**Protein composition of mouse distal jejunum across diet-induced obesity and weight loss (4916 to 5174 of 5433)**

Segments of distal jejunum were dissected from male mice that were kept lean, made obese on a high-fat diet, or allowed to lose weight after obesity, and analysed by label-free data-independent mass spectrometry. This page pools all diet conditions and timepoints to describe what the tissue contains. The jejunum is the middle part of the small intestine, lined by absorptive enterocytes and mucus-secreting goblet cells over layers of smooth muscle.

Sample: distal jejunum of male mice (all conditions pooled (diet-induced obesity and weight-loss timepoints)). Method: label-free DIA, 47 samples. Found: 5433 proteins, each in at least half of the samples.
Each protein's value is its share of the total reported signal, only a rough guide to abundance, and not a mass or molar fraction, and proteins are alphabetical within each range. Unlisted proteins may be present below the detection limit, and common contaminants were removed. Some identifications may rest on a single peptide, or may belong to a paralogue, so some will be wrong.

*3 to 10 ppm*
Abhd16a (Phosphatidylserine lipase ABHD16A); Akap12 (A-kinase anchor protein 12); Akap9 (A-kinase anchor protein 9); Ang (Angiogenin); Ano1 (Anoctamin-1); Arnt (Aryl hydrocarbon receptor nuclear translocator); Atrnl1 (Attractin-like protein 1); Bcar3 (Breast cancer anti-estrogen resistance protein 3 homolog); Bco1 (Beta,beta-carotene 15,15'-dioxygenase); C9 (Complement component C9); Card11 (Caspase recruitment domain-containing protein 11); Cd93 (Complement component C1q receptor); Cog8 (Conserved oligomeric Golgi complex subunit 8); Coil (Coilin); Coq8b (Atypical kinase COQ8B, mitochondrial); Cyct (Cytochrome c, testis-specific); Dap3 (Small ribosomal subunit protein mS29); Dglucy (D-glutamate cyclase, mitochondrial); Exosc10 (Exosome complex component 10).
Fastkd5 (FAST kinase domain-containing protein 5, mitochondrial); Frmd8 (FERM domain-containing protein 8); Gabpb2 (GA-binding protein subunit beta-2); Ghrl (Appetite-regulating hormone); Ido1 (Indoleamine 2,3-dioxygenase 1); Inppl1 (Phosphatidylinositol 3,4,5-trisphosphate 5-phosphatase 2); Ints11 (Integrator complex subunit 11); Itga11 (Integrin alpha-11); Jak2 (Tyrosine-protein kinase JAK2); Kntc1 (Kinetochore-associated protein 1); Map4k1 (Mitogen-activated protein kinase kinase kinase kinase 1); Mavs (Mitochondrial antiviral-signaling protein); Mcm2 (DNA replication licensing factor MCM2); Med14 (Mediator of RNA polymerase II transcription subunit 14); Mon1a (Vacuolar fusion protein MON1 homolog A); Mrpl4 (Large ribosomal subunit protein uL4m); Mtmr12 (Myotubularin-related protein 12); Ncapg2 (Condensin-2 complex subunit G2); Npr2 (Atrial natriuretic peptide receptor 2).
Ntan1 (Protein N-terminal asparagine amidohydrolase); Ntmt1 (N-terminal Xaa-Pro-Lys N-methyltransferase 1); Nudt13 (NAD(P)H pyrophosphatase NUDT13, mitochondrial); Osbpl3 (Oxysterol-binding protein-related protein 3); Paat (ATPase PAAT); Pak4 (Serine/threonine-protein kinase PAK 4); Pi4k2b (Phosphatidylinositol 4-kinase type 2-beta); Plod1 (Procollagen-lysine,2-oxoglutarate 5-dioxygenase 1); Polr1b (DNA-directed RNA polymerase I subunit RPA2); Ppp4r1 (Serine/threonine-protein phosphatase 4 regulatory subunit 1); Rgs3 (Regulator of G-protein signaling 3); Rnase1 (Ribonuclease pancreatic); Rock1 (Rho-associated protein kinase 1); Rpl29 (Large ribosomal subunit protein eL29); Rpp14 (Ribonuclease P protein subunit p14); Selenoh (Selenoprotein H); Sin3a (Paired amphipathic helix protein Sin3a); Smarcad1 (SWI/SNF-related matrix-associated actin-dependent regulator of chromatin subfamily A containing DEAD/H box 1); Snw1 (SNW domain-containing protein 1).
Srrt (Serrate RNA effector molecule homolog); Stxbp5 (Syntaxin-binding protein 5); Tp53bp1 (TP53-binding protein 1); Tp53rkb (EKC/KEOPS complex subunit Tp53rkb); Tpcn1 (Two pore calcium channel protein 1); Tprkb (EKC/KEOPS complex subunit Tprkb); Trappc2 (Trafficking protein particle complex subunit 2); Trappc6b (Trafficking protein particle complex subunit 6B); Tsfm (Elongation factor Ts, mitochondrial); Txndc9 (Thioredoxin domain-containing protein 9); Ubac2 (Ubiquitin-associated domain-containing protein 2); Wdr24 (GATOR2 complex protein WDR24); Ybx1 (Y-box-binding protein 1); Ythdc1 (YTH domain-containing protein 1).

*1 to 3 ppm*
Abcc9 (ATP-binding cassette sub-family C member 9); Abcg3 (ATP-binding cassette sub-family G member 3); Afp (Alpha-fetoprotein); Akap13 (A-kinase anchor protein 13); Akt3 (RAC-gamma serine/threonine-protein kinase); Alg12 (Dol-P-Man:Man(7)GlcNAc(2)-PP-Dol alpha-1,6-mannosyltransferase); Ammecr1l (AMMECR1-like protein); Ap3s2 (AP-3 complex subunit sigma-2); Ap4b1 (AP-4 complex subunit beta-1); Arap2 (Arf-GAP with Rho-GAP domain, ANK repeat and PH domain-containing protein 2); Arel1 (Apoptosis-resistant E3 ubiquitin protein ligase 1); Arglu1 (Arginine and glutamate-rich protein 1); Arhgef1 (Rho guanine nucleotide exchange factor 1).
Arsg (Arylsulfatase G); Aspscr1 (Tether containing UBX domain for GLUT4); Atg101 (Autophagy-related protein 101); Atg4b (Cysteine protease ATG4B); Atp6v1g3 (V-type proton ATPase subunit G 3); Atxn2l (Ataxin-2-like protein); B4galt7 (Beta-1,4-galactosyltransferase 7); Babam1 (BRISC and BRCA1-A complex member 1); Babam2 (BRISC and BRCA1-A complex member 2); Basp1 (Brain acid soluble protein 1); Becn1 (Beclin-1); Bend7 (BEN domain-containing protein 7); Bfar (Bifunctional apoptosis regulator).
Bles03 (UPF0696 protein C11orf68 homolog); Brd8 (Bromodomain-containing protein 8); Cbx1 (Chromobox protein homolog 1); Ccnh (Cyclin-H); Cdkn2aip (CDKN2A-interacting protein); Cend1 (Cell cycle exit and neuronal differentiation protein 1); Cep63 (Centrosomal protein of 63 kDa); Cetn3 (Centrin-3); Clic6 (Chloride intracellular channel protein 6); Cog2 (Conserved oligomeric Golgi complex subunit 2); Ctnnbl1 (Beta-catenin-like protein 1); Dab2ip (Disabled homolog 2-interacting protein); Dcaf11 (DDB1- and CUL4-associated factor 11).
Dctn2 (Dynactin subunit 2); Ddx18 (ATP-dependent RNA helicase DDX18); Dhrsx (Polyprenol dehydrogenase); Dhx30 (ATP-dependent RNA helicase DHX30); Dhx32 (Putative pre-mRNA-splicing factor ATP-dependent RNA helicase DHX32); Dhx36 (ATP-dependent DNA/RNA helicase DHX36); Dhx58 (ATP-dependent RNA helicase DHX58); Dhx8 (ATP-dependent RNA helicase DHX8); Dmpk (Myotonin-protein kinase); Dnmbp (Dynamin-binding protein); Dock6 (Dedicator of cytokinesis protein 6); Dock9 (Dedicator of cytokinesis protein 9); Dph2 (2-(3-amino-3-carboxypropyl)histidine synthase subunit 2).
Egflam (Pikachurin); Elavl4 (ELAV-like protein 4); Elovl5 (Very long chain fatty acid elongase 5); Entpd7 (Ectonucleoside triphosphate diphosphohydrolase 7); Esrra (Steroid hormone receptor ERR1); Exoc4 (Exocyst complex component 4); Extl3 (Exostosin-like 3); Fads1 (Acyl-CoA (8-3)-desaturase); Faf2 (FAS-associated factor 2); Fam114a2 (Protein FAM114A2); Fam91a1 (Protein FAM91A1); Faxc (Failed axon connections homolog); Fbxo30 (F-box only protein 30).
Fdft1 (Squalene synthase); Furin (Furin); Fut4 (Alpha-(1,3)-fucosyltransferase 4); Fyco1 (FYVE and coiled-coil domain-containing protein 1); Gap43 (Neuromodulin); Gbp3 (Guanylate-binding protein 3); Glyr1 (Cytokine-like nuclear factor N-PAC); Gnpat (Dihydroxyacetone phosphate acyltransferase); Gnptg (N-acetylglucosamine-1-phosphotransferase subunit gamma); Gpcpd1 (Glycerophosphocholine phosphodiesterase GPCPD1); Grb7 (Growth factor receptor-bound protein 7); Gtf3c5 (General transcription factor 3C polypeptide 5); Hacl1 (2-hydroxyacyl-CoA lyase 1).
Hells (Lymphocyte-specific helicase); Hhip (Hedgehog-interacting protein); Imp4 (U3 small nucleolar ribonucleoprotein protein IMP4); Ints1 (Integrator complex subunit 1); Ints14 (Integrator complex subunit 14); Ints4 (Integrator complex subunit 4); Irag1 (Inositol 1,4,5-triphosphate receptor associated 1); Itpr2 (Inositol 1,4,5-trisphosphate-gated calcium channel ITPR2); Jpt1 (Jupiter microtubule associated homolog 1); Jtb (Protein JTB); Kdm2a (Lysine-specific demethylase 2A); Khsrp (Far upstream element-binding protein 2); Klc1 (Kinesin light chain 1).
Klhl22 (Kelch-like protein 22); Lig3 (DNA ligase 3); LRWD1 (Leucine-rich repeat and WD repeat-containing protein 1); Luc7l (Putative RNA-binding protein Luc7-like 1); Map3k5 (Mitogen-activated protein kinase kinase kinase 5); Map4k4 (Mitogen-activated protein kinase kinase kinase kinase 4); Mapk14 (Mitogen-activated protein kinase 14); Mapk8 (Mitogen-activated protein kinase 8); Med12 (Mediator of RNA polymerase II transcription subunit 12); Mettl1 (tRNA (guanine-N(7)-)-methyltransferase); Minpp1 (Multiple inositol polyphosphate phosphatase 1); Morf4l1 (Mortality factor 4-like protein 1); Mppe1 (Metallophosphoesterase 1).
Mrps7 (Small ribosomal subunit protein uS7m); Ncor1 (Nuclear receptor corepressor 1); Nelfa (Negative elongation factor A); Nelfb (Negative elongation factor B); Nemp1 (Nuclear envelope integral membrane protein 1); Nfkb2 (Nuclear factor NF-kappa-B p100 subunit); Nherf2 (Na(+)/H(+) exchange regulatory cofactor NHE-RF2); Noc4l (Nucleolar complex protein 4 homolog); Nup133 (Nuclear pore complex protein Nup133); Ogfr (Opioid growth factor receptor); Ovca2 (Esterase OVCA2); P01915 (H-2 class II histocompatibility antigen, E-D beta chain); P4ha2 (Prolyl 4-hydroxylase subunit alpha-2).
Pank1 (Pantothenate kinase 1); Pcsk1n (ProSAAS); Piezo1 (Piezo-type mechanosensitive ion channel component 1); Pik3r1 (Phosphatidylinositol 3-kinase regulatory subunit alpha); Pik3r4 (Phosphoinositide 3-kinase regulatory subunit 4); Pirb (Paired immunoglobulin-like receptor B); Plaat3 (Phospholipase A and acyltransferase 3); Pld2 (Phospholipase D2); Polr1a (DNA-directed RNA polymerase I subunit RPA1); Pop5 (Ribonuclease P/MRP protein subunit POP5); Prim1 (DNA primase small subunit); Prkdc (DNA-dependent protein kinase catalytic subunit); Prmt7 (Protein arginine N-methyltransferase 7).
Ptcd1 (Pentatricopeptide repeat-containing protein 1, mitochondrial); Ptpre (Receptor-type tyrosine-protein phosphatase epsilon); Ptprn2 (Receptor-type tyrosine-protein phosphatase N2); Q8VE95 (UPF0598 protein C8orf82 homolog); Rab5b (Ras-related protein Rab-5B); Rab8b (Ras-related protein Rab-8B); Rbm10 (RNA-binding protein 10); Rbm19 (Probable RNA-binding protein 19); Reln (Reelin); Rnf31 (E3 ubiquitin-protein ligase RNF31); Rnft1 (E3 ubiquitin-protein ligase RNFT1); Samd9l (Sterile alpha motif domain-containing protein 9-like); Sar1a (Small COPII coat GTPase SAR1A).
Selenoo (Protein adenylyltransferase SelO, mitochondrial); Sema4d (Semaphorin-4D); Septin1 (Septin-1); Sfxn2 (Sideroflexin-2); Sh3glb1 (Endophilin-B1); Skap2 (Src kinase-associated phosphoprotein 2); Slc22a4 (Solute carrier family 22 member 4); Slc39a10 (Zinc transporter ZIP10); Slc4a2 (Anion exchange protein 2); Slc7a6 (Y+L amino acid transporter 2); Slfn9 (Schlafen family member 9); Smarcd2 (SWI/SNF-related matrix-associated actin-dependent regulator of chromatin subfamily D member 2); Sntb1 (Beta-1-syntrophin).
Srbd1 (S1 RNA-binding domain-containing protein 1); Ssh2 (Protein phosphatase Slingshot homolog 2); Tbc1d25 (TBC1 domain family member 25); Tdrd7 (Tudor domain-containing protein 7); Tex2 (Testis-expressed protein 2); Tm7sf2 (Delta(14)-sterol reductase TM7SF2); Tmem176a (Transmembrane protein 176A); Tmem62 (Transmembrane protein 62); Tmem94 (Transmembrane protein 94); Tmod1 (Tropomodulin-1); Trappc9 (Trafficking protein particle complex subunit 9); Trim25 (E3 ubiquitin/ISG15 ligase TRIM25); Tyms (Thymidylate synthase).
Tyw1 (S-adenosyl-L-methionine-dependent tRNA 4-demethylwyosine synthase TYW1); Ube2h (Ubiquitin-conjugating enzyme E2 H); Ube4b (Ubiquitin conjugation factor E4 B); Ubr2 (E3 ubiquitin-protein ligase UBR2); Ubxn4 (UBX domain-containing protein 4); Uck1 (Uridine-cytidine kinase 1); Umps (Uridine 5'-monophosphate synthase); Urod (Uroporphyrinogen decarboxylase); Vdr (Vitamin D3 receptor); Virma (Protein virilizer homolog); Vps28 (Vacuolar protein sorting-associated protein 28 homolog); Vps37c (Vacuolar protein sorting-associated protein 37C); Vps8 (Vacuolar protein sorting-associated protein 8 homolog).
Wdr76 (WD repeat-containing protein 76); Xrcc5 (X-ray repair cross-complementing protein 5); Xylb (Xylulose kinase); Yy1 (Transcriptional repressor protein YY1); Zc3h15 (Zinc finger CCCH domain-containing protein 15); Znf638 (Zinc finger protein 638).